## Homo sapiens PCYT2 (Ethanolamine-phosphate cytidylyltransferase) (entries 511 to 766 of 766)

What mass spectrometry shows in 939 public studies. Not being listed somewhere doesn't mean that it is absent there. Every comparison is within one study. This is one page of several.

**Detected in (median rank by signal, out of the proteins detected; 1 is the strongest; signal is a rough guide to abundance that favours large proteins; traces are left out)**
AC16 cells (Homo sapiens with Severe acute respiratory syndrome coronavirus 2) — no. 2700 of 4400 (1 study)
thyroid gland — no. 2700 of 4100 (2 studies)
HL-60 cells — no. 3100 of 5700 (3 studies, 2200 to 3500)
mature monocyte-derived dendritic cells — no. 2600 of 3800 (1 study)
MKL-1 cells (Homo sapiens with Merkel cell polyomavirus) — no. 2600 of 3900 (1 study)
ES-2 cells — no. 2900 of 4800 (1 study)
LGG275 astrocytoma cells — no. 3100 of 5300 (1 study)
Flp-In 293 cells — no. 3700 of 7700 (1 study)
stem cell-derived cardiomyocyte aggregates — no. 2700 of 4000 (1 study)
blood neutrophils — no. 2800 of 4500 (3 studies, 2600 to 3000)
CD4+ T cells — no. 3700 of 7700 (2 studies, 3100 to 4400)
SKOV3-IP1 cells — no. 3400 of 6300 (1 study)
HBEC3-KT cells — no. 2900 of 4600 (1 study)
IMR-90 cells — no. 3700 of 7500 (1 study)
BE(2)-C cells — no. 3700 of 7400 (1 study)
iPSC-derived cardiac cells — no. 3500 of 6800 (1 study)
A549 cells — no. 3700 of 7300 (18 studies, middle half 3300 to 3900)
HEK293 cells — no. 3600 of 7100 (26 studies, middle half 2600 to 4300)
A431 cells — no. 3800 of 8000 (2 studies, 2600 to 5100)
bone marrow mesenchymal stromal cells — no. 3300 of 5800 (1 study)
peripheral blood leukemia cells — no. 3300 of 5700 (2 studies, 3000 to 3500)
MDA-MB-231-LM2 cells — no. 3200 of 5600 (1 study)
skin — no. 3000 of 4700 (5 studies, 1200 to 3200)
AC16 cells — no. 3500 of 6500 (2 studies, 3400 to 3700)
CD4+CCR6+ T cells — no. 3100 of 5000 (1 study)
RH36 cells — no. 2900 of 4300 (1 study)
cancer cell lines — no. 3700 of 6900 (2 studies, 3200 to 4200)
A549-ACE2 cells (Homo sapiens with Severe acute respiratory syndrome coronavirus 2) — no. 3300 of 5400 (2 studies, 3000 to 3600)
skin organoid epidermis — no. 3800 of 7100 (1 study)
HEK293A cells — no. 3000 of 4400 (1 study)
SD-1 cells — no. 3400 of 5700 (1 study)
HPNE cells — no. 3200 of 4900 (1 study)
OE33 cells — no. 3300 of 5500 (1 study)
TIG-3 cells — no. 3700 of 6700 (1 study)
LM3 cells — no. 3300 of 5300 (1 study)
UM-UC-3 cells — no. 3300 of 5200 (1 study)
HFF-1 cells (Homo sapiens with Human betaherpesvirus 5) — no. 3300 of 5100 (1 study)
T-REx-293 cells — no. 4400 of 8900 (1 study)
OVCAR-8 cells — no. 3800 of 6600 (1 study)
Ewing sarcoma xenograft tumors (Homo sapiens with Mus musculus) — no. 3500 of 5600 (1 study)
EA.hy926 cells — no. 4200 of 7900 (2 studies, 3400 to 5000)
HLE-B3 cells — no. 3200 of 4600 (1 study)
SU.86.86 cells — no. 4200 of 7900 (1 study)
medulloblastoma — no. 4200 of 7700 (2 studies, 3500 to 5000)
HFFF-TERT fibroblasts (Homo sapiens with Human betaherpesvirus 5) — no. 4000 of 7000 (2 studies, 3800 to 4200)
HaCaT cells (Homo sapiens with Human alphaherpesvirus 1) — no. 3700 of 5800 (1 study)
lung tumor — no. 4000 of 6800 (2 studies, 3300 to 4800)
NCI-H929 cells — no. 4600 of 8500 (1 study)
low-grade serous ovarian carcinoma cell lines — no. 3700 of 5500 (1 study)
TT cells — no. 4600 of 8100 (1 study)
cultured breast cell line — no. 4200 of 6900 (1 study)
hepatic stellate cells — no. 4100 of 6400 (1 study)
KYSE-270 cells — no. 4700 of 8300 (1 study)
NCI-H660 cells — no. 5100 of 9500 (1 study)
HUVEC-CS cells — no. 4100 of 5900 (1 study)
A549 cells (Homo sapiens with Simian adenovirus Y25 with Severe acute respiratory syndrome coronavirus 2) — no. 4300 of 6400 (1 study)
D283 Med cells — no. 5400 of 9600 (1 study)
OV231 cells — no. 5000 of 7200 (1 study)

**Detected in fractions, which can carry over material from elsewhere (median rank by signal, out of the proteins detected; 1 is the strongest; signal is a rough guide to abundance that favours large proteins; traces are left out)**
MIHA cells, extracellular vesicles — no. 180 of 1800 (1 study)
MHCC97L cells, extracellular vesicles — no. 220 of 1500 (1 study)
MHCCLM3 cells, extracellular vesicles — no. 290 of 1500 (1 study)
Huh7 cells, cytoplasm — no. 680 of 5700 (1 study)
breast adipose tissue, extracellular vesicles — no. 470 of 2300 (1 study)
cerebral cortex, sarkosyl-insoluble fraction — no. 480 of 1800 (1 study)
fibroblasts, cytosol — no. 900 of 6100 (1 study)
K562 cells, NP-40-soluble fraction — no. 850 of 5400 (1 study)
fibroblasts, cytosol (Homo sapiens with Murine respirovirus) — no. 920 of 5900 (1 study)
seminal plasma, extracellular vesicles — no. 590 of 2200 (1 study)
liver, RIPA-soluble fraction — no. 640 of 2200 (1 study)
cerebral cortex, synaptoneurosomes — no. 1000 of 5400 (1 study)
angular gyrus, sarkosyl-insoluble fraction — no. 1300 of 7500 (1 study)
brain white matter, myelin — no. 1000 of 4600 (1 study)
Jurkat cells, extracellular vesicles — no. 950 of 3600 (1 study)
MDA-MB-231 cells, cytosol — no. 1100 of 4200 (1 study)
white matter, extracellular vesicles — no. 980 of 3500 (1 study)
angular gyrus, Sarkosyl-soluble fraction — no. 1100 of 4000 (1 study)
LNCaP cells, extracellular vesicles — no. 1100 of 3800 (1 study)
foreskin fibroblasts, cytoplasm — no. 1400 of 5900 (1 study)
BEAS-2B cells, cytoplasm — no. 1100 of 3800 (1 study)
spinal cord, synaptoneurosomes — no. 1400 of 5500 (1 study)
HEK293F cells, cytoplasm — no. 1500 of 5700 (1 study)
engineered vascular tissue, ECM-enriched extract (guanidine) — no. 2300 of 7800 (1 study)

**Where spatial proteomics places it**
cytosol — U2OS cells, Flp-In 293 cells, HEK293 cells, SGBS preadipocytes, THP-1 cells, iNeurons, iPSC-CMs, CFBE41o- cells, A549 cells

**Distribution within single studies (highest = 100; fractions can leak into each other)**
haematopoietic and lymphoid cancer cell lines 100, large intestine cancer cell lines 86, autonomic ganglia cancer cell lines 77, liver cancer cell lines 75, down to ovary cancer cell lines 38
SK-BR-3 cells 100, HCC1187 cells 74, HCC1937 cells 58, HCC70 cells 55, down to BT-549 cells 42
MDA-MB-157 cells 100, HCC1419 cells 93, T47D cells 70, MCF7 cells 66, down to HCC38 cells 46
HCC2157 cells 100, MDA-MB-453 cells 63, MDA-MB-231 cells 60, SUM185PE cells 51, down to BT-549 cells 34
hepatocytes 100, liver sinusoidal endothelial cells 19, Kupffer cells 11, hepatic stellate cells 5
foreskin fibroblasts 100, induced pluripotent stem cells 59, embryoid bodies 45
HT-29 cells 100, induced pluripotent stem cells 55, RKO cells 29
Mono-Mac-6 cells 100, MM6 cells 83, UT-7 cells 72, SET-2 cells 52, down to SD-1 cells 11
SK-MEL-3 cells 100, SK-MEL-1 cells 96, SH-4 cells 57, G-361 cells 48, down to A375 cells 17
COR-L24 cells 100, SU.86.86 cells 42, TT cells 37, KYSE-270 cells 29
foreskin fibroblasts 100
SK-N-AS cells 100, Jurkat cells 73, CAL-33 cells 62, HEK293T cells 35
adipocytes 100, white adipose tissue 69, stromal vascular fraction 26
HCT116 cells 100, RPE1 cells 87, U2OS cells 62, HEK293T cells 43
HepG2 cells 100, Huh7 cells 98, Hep3B cells 59, HuH-6 cells 41, down to HLE cells 12
K562 cells 100, Jurkat cells 75, MCF7 cells 71, NCI-H2030 cells 56, down to NCI-H1975 cells 26
AsPC-1 cells 100, Panc 10.05 cells 80, SW1990 cells 68, HPAC cells 56, down to MIA PaCa-2 cells 45
HepG2 cells 100, Huh7 cells 99, Hep3B cells 59, Huh-6 cells 41, down to PH5CM-LTb1 cells 11
CaOV3 cells 100, OVSAHO cells 47, NIH:OVCAR-3 cells 40, JHOC-5 cells 40, down to ES-2 cells 26
fractions of neural stem cells: cytosol 100, whole 72, nucleus 24
MOLM-16 cells 100, K562 cells 41, NOMO-1 cells 40
fractions of HEK293T cells: whole 100, microsomes 67, REEP5-positive ER membrane vesicles 37
fractions of MDA-MB-231 cells: small extracellular vesicles 100, large extracellular vesicles 49, blebbisomes 33, motile vesicles 33

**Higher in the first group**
adrenal gland tissue from children; adrenocortical tumour vs normal adrenal tissue: 1.5x (n=32)
human Calu-3 cells; SARS-CoV-2 infection (24 h) vs mock: 1.5x (n=3)
primary human intrahepatic cholangiocytes grown in culture; 3 µM Compound X (18 h) vs DMSO vehicle: 1.6x (n=3)
differentiated epithelial cells of human colon organoids grown in vitro vs stem cells of human colon organoids grown in vitro; differentiated cells vs stem cells: 1.6x (n=3)
primary human coronary artery endothelial cells cultured for 7 days; 1% O2 vs 20% O2 for 7 days: 2.2x (n=5)
10-week cortical organoids differentiated from human induced pluripotent stem cells vs human induced pluripotent stem cells (UCLiOO017-A-1 line); cortical organoids (IDMA medium) vs undifferentiated iPSCs: 3x (n=3)
10-week cortical organoids differentiated from human induced pluripotent stem cells vs human induced pluripotent stem cells (UCLiOO017-A-1 line); cortical organoids (BrainPhys medium) vs undifferentiated iPSCs: 1.7x (n=3)
normal human dermal fibroblasts cultured in vitro; conversion into adipocyte-like cells vs non-converted fibroblasts: 1.8x (n=6)
adipocytes differentiated in culture from stromal vascular fraction cells of human subcutaneous adipose tissue; rosiglitazone vs solvent control: 5.8x (n=7)
embryoid bodies differentiated from human HS980 embryonic stem cells vs human HS980 embryonic stem cells; embryoid body differentiation vs undifferentiated stem cells: 1.4x (n=3)
esophageal biopsies from humans; Barrett's esophagus vs normal esophagus: 2.2x (n=5)
microdissected parenchymal regions of pancreas from pancreatic ductal adenocarcinoma patients; neoplastic parenchyma vs histologically healthy acinar parenchyma: 1.5x (n=9)
human Hap1 cells; chloroquine vs untreated, both DDI2 knockout: 1.4x (n=2)
human HCT116 colorectal cancer cells; CSC-enriched spheroids in serum-free 3D culture vs adherent parental cells in serum-containing medium: 4.4x (n=3)
CD34-positive hematopoietic stem cells from mobilized peripheral blood of healthy donors, expanded in vitro; 14 days on 2D polystyrene vs day 0: 2x (n=4)
CD34-positive hematopoietic stem cells from mobilized peripheral blood of healthy donors, expanded in vitro; 14 days on 3D PDMS scaffolds vs day 0: 1.9x (n=4)
human hematopoietic stem cells cultured ex vivo; day 11 vs day 7 of culture: 1.7x (n=4)
human induced pluripotent stem cells undergoing hepatogenic differentiation; day 12 of hepatogenic differentiation vs day 0 undifferentiated: 1.6x (n=4)
human induced pluripotent stem cells undergoing hepatogenic differentiation; day 12 of HC3X differentiation vs day 0 undifferentiated: 3.8x (n=4)
human induced pluripotent stem cells undergoing hepatogenic differentiation; day 20 of HC3X differentiation vs day 0 undifferentiated: 5.1x (n=4)
human HL-60 acute myeloid leukemia cells; venetoclax-azacitidine resistant subline vs parental: 1.5x (n=4)
human HT-29 colorectal adenocarcinoma cells; 25 µM mitragynine (24 h) vs DMSO vehicle: 1.6x (n=5)
human imBMEP-A immortalized bone marrow erythroid progenitor cells; day 7 vs day 0 of differentiation: 1.5x (n=8)
proliferative early-passage human IMR90 lung fibroblasts; serum starvation (0.01% FBS, 1 day) vs complete medium: 3.8x (n=3)
induced hepatocytes differentiated from human iPSCs in culture vs human induced pluripotent stem cells; induced hepatocytes vs iPSCs, both control: 2.4x (n=5)
human hiPSC-derived Ngn2-induced neurons vs human hiPSCs; Ngn2-induced neurons (18 days) vs hiPSCs: 1.6x (n=2)
human iPSC-derived cells carrying doxycycline-inducible NGN2, cultured feeder-free; day 14 of neuronal induction vs undifferentiated iPSCs: 1.8x (n=3)
human iPSC-derived endothelial cells vs human induced pluripotent stem cells; iPSC-derived endothelial cells (day 21) vs undifferentiated iPSCs: 2.8x (n=3)
human KOLF2.1J iPSCs differentiated into neurons in culture; day 14 of neuronal differentiation vs undifferentiated iPSCs: 1.6x (n=5)
human KOLF2.1J iPSCs differentiated into neurons in culture; day 21 of neuronal differentiation vs undifferentiated iPSCs: 1.9x (n=5)
human KOLF2.1J iPSCs differentiated into neurons in culture; day 28 of neuronal differentiation vs undifferentiated iPSCs: 2.8x (n=5)
human Ff-I01 iPSCs differentiated into hepatocyte-like cells in 2D culture; day 4 of differentiation vs day 0 iPSCs: 1.5x (n=2)
human Ff-I01 iPSCs differentiated into hepatocyte-like cells in 2D culture; day 9 of differentiation vs day 0 iPSCs: 2.2x (n=3)
human Ff-I01 iPSCs differentiated into hepatocyte-like cells in 2D culture; day 11 of differentiation vs day 0 iPSCs: 3.2x (n=3)
human Ff-I01 iPSCs differentiated into hepatocyte-like cells in 2D culture; day 13 of differentiation vs day 0 iPSCs: 4.3x (n=3); this study has 2 more such comparisons
human jejunal enteroids derived from adult stem cells; apical-out suspension culture vs Matrigel culture, both in differentiation medium for 6 days: 1.7x (n=4)
immortalized human KM155C25 skeletal muscle satellite cells; differentiation day 3 (72 h) vs proliferating myoblasts (day -1): 1.5x (n=3)
immortalized human KM155C25 skeletal muscle satellite cells; differentiation day 4 (96 h) vs proliferating myoblasts (day -1): 2x (n=3)
fresh-frozen tumour tissue from patients with liver or bile duct cancers; hepatocellular carcinoma vs intrahepatic cholangiocarcinoma on normal liver: 8.6x (n=6)
human LNCaP prostate cancer cells vs human RWPE-1 benign prostate epithelial cells; LNCaP prostate cancer cells vs benign RWPE-1 cells, both in MEM: 2x (n=3)
human LUHMES cells differentiated towards neurons in culture; day 15 of differentiation vs day 0, wild type: 2x (n=3)
human MDA-MB-231 breast cancer cells; palbociclib (7 days) vs DMSO, in serum-containing medium: 2.3x (n=2)
human MDA-MB-231 breast cancer cells; palbociclib (7 days) vs DMSO, serum-free medium for the last 24 h: 2x (n=3)
human MDA-MB-231 breast cancer cells vs human MCF-10A breast epithelial cells; MDA-MB-231 triple-negative breast cancer cells vs non-tumorigenic MCF-10A cells: 2.5x (n=9)
primary human myotubes differentiated in culture from skeletal muscle myoblasts in serum-free medium; day 10 vs day 1 of differentiation, with IGF1: 1.7x (n=4)
human NCI-H2030 lung cancer cells; CDS2 knockout vs control sgRNA: 1.9x (n=4)
human OE33 oesophageal adenocarcinoma cells; radioresistant OE33R vs parental radiosensitive OE33P: 1.7x (n=4)
human PANC-1 pancreatic cancer cells; RMC-7977 (168 h) vs DMSO: 1.8x (n=3)
human pancreatic ductal adenocarcinoma cells; JWJ-01-306 (5 days) vs DMSO: 1.5x (n=3)
human pancreatic ductal adenocarcinoma cells; sotorasib plus JWJ-01-306 vs sotorasib alone (5 days): 1.6x (n=3)
human ReNcell neural stem cells differentiated into neurons; day 8 vs day 0 of neuronal induction, 2D culture: 1.5x (n=2)
human ReNcell neural stem cells differentiated into neurons; day 18 vs day 0 of neuronal induction, 2D culture: 1.6x (n=2)
human ReNcell neural stem cells differentiated into neurons; day 3 vs day 0 of neuronal induction, 3D culture: 1.4x (n=2)
human ReNcell neural stem cells differentiated into neurons; day 8 vs day 0 of neuronal induction, 3D culture: 1.4x (n=2)
human ReNcell neural stem cells differentiated into neurons; day 18 vs day 0 of neuronal induction, 3D culture: 1.5x (n=2)
human RPE1 cells arrested in G1 with palbociclib; palbociclib alone (enlarged) vs palbociclib plus Torin1 for 6 days: 1.9x (n=3)
human RPE1 cells arrested in G1 with palbociclib; enlarged cells vs contact-inhibited cells, both in palbociclib for 6 days: 1.6x (n=3)
human SH-SY5Y neuroblastoma cells; FT671 vs DMSO, undifferentiated: 3.4x (n=3)
human SH-SY5Y neuroblastoma cells; retinoic acid in 3% FBS for 6 days vs undifferentiated: 1.5x (n=3)
human SH-SY5Y neuroblastoma cells; retinoic acid then retinoic acid plus TPA in 3% FBS for 6 days vs undifferentiated: 1.7x (n=3)
intact dorsal forebrain-enriched telencephalic organoids grown from human H9 embryonic stem cells; day 60 vs day 40: 1.4x (n=3)
post-mortem middle temporal lobe grey matter from human donors; early-onset Alzheimer's disease vs age-matched cognitively unimpaired younger controls: 2.1x (n=11)
post-mortem middle temporal lobe grey matter from human donors; late-onset Alzheimer's disease vs age-matched cognitively unimpaired older controls: 1.7x (n=31)
PMA-differentiated human THP-1 macrophages; MVA infection with cytosine arabinoside (12 h) vs mock-infected (12 h): 1.3x (n=2)
human naive pluripotent stem cells differentiated in 2D culture toward trophectoderm; 2% DMSO vs N2B27 medium without DMSO: 1.5x

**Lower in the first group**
human 22Rv1 prostate cancer cells; long-term zinc treatment vs untreated: 1.7x (n=3)
human A375 melanoma cells; riboflavin-deficient vs 1 µM riboflavin medium, 144 h: 1.5x (n=5)
human BT-549 breast cancer cells vs human MCF-10A breast epithelial cells; BT-549 triple-negative breast cancer cells vs non-tumorigenic MCF-10A cells: 2.9x (n=9)
laser-microdissected epithelial cells from human fallopian tube lesions and high-grade serous carcinoma; STIL vs FOXJ1-negative epithelium: 1.7x (n=8)
laser-microdissected epithelial cells from human fallopian tube lesions and high-grade serous carcinoma; p53 signature vs FOXJ1-negative epithelium: 1.9x (n=5)
laser-microdissected epithelial cells from human fallopian tube lesions and high-grade serous carcinoma; invasive carcinoma vs FOXJ1-negative epithelium: 1.8x (n=6)
frontal cortex tissue homogenates from human donors; cerebral amyloid angiopathy vs non-demented controls (Braak 0-3): 1.6x (n=5)
human HCCLM3 hepatocellular carcinoma cells; TGFB1 (10 ng/mL, 48 h) vs untreated: 1.7x (n=3)
human HEK293 Flp-In T-REx cells with tetracycline-induced KRAS-APEX2 fusion; KRAS G13D vs wild-type KRAS expression: 1.6x (n=3)
human HEK293 cells; ATP5F1B knockout vs wild type: 1.6x (n=3)
human HEK293 wild-type cells; hypoxia (1% O2, 1 week) vs normoxia (21% O2): 1.6x (n=3)
human HEK293T cells; chronic heat stress 39 °C for 1 day vs 37 °C, wild type: 1.5x (n=3)
human HEK293T cells; chronic heat stress 39 °C for 4 days vs 37 °C, wild type: 1.5x (n=3)
hepatic progenitor cells (day 9 of differentiation) derived from human embryonic stem cells; HNF4A DNA-binding domain deletion vs wild type, at day 9: 2x (n=4)
human HFF-1 foreskin fibroblasts; HCMV infection (72 h) vs mock, in wild-type cells: 1.7x (n=4)
human HFF-1 foreskin fibroblasts; HCMV infection (72 h) vs mock, in ZAP knockout cells: 1.8x (n=4)
human HFFF-TERT fibroblasts; MG132 (from 2 h after infection) vs no MG132, in vaccinia virus infection at 12 h: 1.3x (n=3)
human HL-60 clone 15 cells; sodium butyrate (0.5 mM, 5 days) vs undifferentiated: 1.6x (n=4)
human HL-60 clone 15 cells; sodium butyrate plus IL-5 (5 days) vs undifferentiated: 1.7x (n=4)
human induced pluripotent stem cells 201B7 vs human dermal fibroblasts HDF1388 in culture; iPSC 201B7 vs parental dermal fibroblasts: 1.7x (n=3)
human K029A melanoma cells; chronic BRAF-inhibitor resistant vs parental, both DMSO-treated: 2.7x (n=3)
human K562 cells with SNORD127 gene inactivated; PMA vs untreated, in SNORD127-inactivated cells: 1.9x (n=3)
human K562 chronic myeloid leukemia cells and their imatinib-resistant derivative ImR; imatinib-resistant ImR vs parental K562, both drug-free: 1.6x (n=4)
liver tissue from patients with hepatocellular carcinoma; hepatocellular carcinoma tumor vs adjacent non-tumor tissue: 1.7x (n=124)
formalin-fixed paraffin-embedded liver tissue from patients with hepatocellular carcinoma; lymphocyte-rich hepatocellular carcinoma vs adjacent normal tissue: 1.8x (n=13)
immune cell-depleted cell pellets (tumor, hepatocyte and stromal cells) from liver tissue of patients with hepatocellular carcinoma; hepatocellular carcinoma tumor vs adjacent non-tumorous liver: 2.2x (n=29)
RIPA-soluble protein fraction of human liver tissue; severe alcohol-related hepatitis vs healthy liver: 2.6x (n=11)
RIPA-soluble protein fraction of human liver tissue; alcohol-related cirrhosis vs healthy liver: 2x (n=11)
RIPA-insoluble protein fraction of human liver tissue; severe alcohol-related hepatitis vs healthy liver: 1.8x (n=11)
human MDA-MB-231 breast cancer cells; Melbourne Medium vs conventional DMEM, both in 2D culture: 1.5x (n=4)
human MDA-MB-231 breast cancer cells; BMH-21 (18 h) vs untreated: 1.5x (n=5)
human MDA-MB-231BR breast cancer cells; Plasmax vs DMEM culture medium: quantified only in DMEM (n=3)
monocyte-derived myeloid cells from healthy human blood donors; CAF-induced MDSC vs immature dendritic cells: 2x (n=3)
human PaTu-8902 pancreatic cancer cells; 5 uM brequinar (24 h) vs DMSO: 1.5x (n=3)
human PaTu-8902 pancreatic cancer cells; 500 nM brequinar (7 days) vs DMSO: 1.3x (n=3)
human pluripotent stem cells differentiating into cerebral organoids; 4 days vs 0 min of differentiation: 1.3x (n=4)
human SW620 colorectal cancer cells; oxaliplatin vs untreated, both with scramble siRNA: quantified only in siScramble (n=3)
human SW620 colorectal cancer cells; oxaliplatin vs untreated, both with OGT knockdown: quantified only in siOGT (n=3)
in vitro stimulated primary human T cells; chronic vs acute stimulation at day 6: 2.2x (n=3)
in vitro stimulated primary human T cells; chronic vs acute stimulation at day 8: 2.3x (n=3)
PMA-differentiated human THP-1 macrophages vs human THP-1 cells; PMA-differentiated M0 macrophages vs undifferentiated THP-1 monocytes: 1.7x (n=3)
human TIG-3 diploid fibroblast lines; hTERT and SV40 large/small T immortalization vs parental cells: 1.6x (n=4)
human TIG-3 diploid fibroblast lines; cMyc transformation vs hTERT/SV40 immortalized cells: 1.9x (n=4)
human U1 promonocytic cells latently infected with HIV-1; prostratin vs untreated: 1.3x (n=3)
tissue-engineered human veins; reconditioning with whole blood vs decellularized: 1.4x (n=15)
visceral abdominal adipose tissue of adults; severe obesity vs non-obese controls: 2x (n=16)

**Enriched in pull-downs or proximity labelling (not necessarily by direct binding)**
anti-FLAG pull-downs from human BT-12 atypical teratoid rhabdoid tumor cells; 3xFLAG-AMBRA1 pull-down vs 3xFLAG alone, both with pevonedistat: 2x (n=5)
immunoprecipitates from human HCT116 cells; anti-HUWE1 pull-down vs IgG control, in parental cells: 2.2x (n=3)
immunoprecipitates from human HCT116 cells; anti-HUWE1 pull-down vs IgG control, in HUWE1-WT cells: 2.5x (n=3)
immunoprecipitates from parental human HCT116 cells; HUWE1 pull-down vs IgG control, parental cells: quantified only in Parental HUWE1 IP (n=3)
immunoprecipitates from human HCT116 cells with the wild-type HUWE1 cysteine re-introduced at the endogenous locus; HUWE1 pull-down vs IgG control, HUWE1-WT cells: quantified only in WT HUWE1 IP (n=3)
streptavidin pull-downs of cell-surface proximity-labelled human MEL562 melanoma cells; TLR7 probe vs IgG control: 10x (n=3)
streptavidin pull-downs from patient-derived glioblastoma culture U3047MG; endocytosed biotinylated capture vs control capture, hypoxia: 4.8x (n=3)

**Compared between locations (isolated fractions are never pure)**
Homo sapiens; embryonal carcinoma cells vs foreskin fibroblasts: quantified only in Fibroblasts (n=3)
Homo sapiens; primary adipocytes vs stromal vascular fraction: 3.5x higher (n=7)
archival FFPE triple-negative breast cancer tissue, laser-microdissected cellular neighborhoods; immune-enriched vs tumor-enriched cellular neighborhood: 1.9x lower (n=4)
Homo sapiens CD4+ T cells; nucleus vs cytosol, resting cells: 5x lower (n=3)
Homo sapiens CD4+ T cells; membrane/organelle fraction vs cytosol, resting cells: 3.1x lower (n=3)
cortical brain tissue of healthy adult humans; isolated cerebral vessels vs bulk cortical tissue: 8.4x lower (n=4)
Homo sapiens cultured cells; nucleus vs cytoplasm in mock-infected cells: 12x higher (n=4)
conditioned medium of human DiFi colorectal cancer cells; supermeres vs extracellular vesicle pellet, 2D culture: 3.5x lower (n=3)
Homo sapiens; embryonic stem cells vs foreskin fibroblasts: quantified only in Fibroblasts (n=3)
laser-microdissected epithelial cells from human fallopian tube lesions and high-grade serous carcinoma; FOXJ1-positive vs FOXJ1-negative epithelium: 1.9x higher (n=25)
Homo sapiens; fibroblasts vs iPSCs: 1.7x higher (n=3)
Homo sapiens; foreskin fibroblasts vs H9 embryonic stem cells: 1.4x higher (n=3)
Homo sapiens HEK293F cells; nuclear fraction vs cytoplasmic fraction: 9.7x lower (n=4)
human HEK293T cells expressing cleavable epitope-tagged REEP5; microsomes vs cell lysate: 1.6x lower (n=3)
Homo sapiens; hepatic stellate cells vs hepatocytes: 17x lower (n=3)
Homo sapiens; HepG2 cells vs PH5CH hepatocytes: 7.1x higher (n=3)
Homo sapiens; HT-29 cells vs iPSCs: 1.8x higher (n=3)
Homo sapiens; Huh-7 Lunet hepatoma cells vs HEK293 cells: 6.5x higher (n=4)
Homo sapiens; HUVECs vs iPSCs: 2.3x higher (n=3)
Homo sapiens; hiPS cells vs HEK293 cells, both carrying inducible KRAB-dCas9: 3.9x higher (n=3)
Homo sapiens; KURAMOCHI vs CAOV3 cells: 2.8x lower (n=6)
human heart tissue biopsies from patients undergoing mitral valve surgery; left atrium vs left ventricle: 2.1x lower (n=3)
Homo sapiens; liver sinusoidal endothelial cells vs hepatocytes: 5.2x lower (n=3)
extracellular vesicles from human MDA-MB-231 breast cancer cells; MoVes vs small EVs: 2.9x lower (n=3)
human neural stem cells; nucleus vs whole cell input: 2.8x lower (n=4)
human neural stem cells; nucleus vs cytosol: 4.1x lower (n=4)
Homo sapiens; hSYN1::dTomato+ neurons vs SOX2::EGFP+ progenitors at day 40: 1.5x lower (n=3)
Homo sapiens; RKO cells vs iPSCs: 1.9x lower (n=3)
Homo sapiens; whole adipose tissue vs stromal vascular fraction: 2.6x higher (n=7)

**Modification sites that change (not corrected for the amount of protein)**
T146 phosphorylation (Q99447): human HepG2 cells; 10% serum (10 min) vs untreated: 24x lower (n=4)
T342 phosphorylation (Q99447): human RPE1 epithelial cells; DYRK1B-SFB overexpression (doxycycline, 36 h) vs DYRK1B control line: 1.4x lower (n=2)
T342 phosphorylation (Q99447): differentiated human SGBS adipocytes at day 12; 2 µM rosiglitazone vs solvent control: quantified only in rosiglitazone (n=4)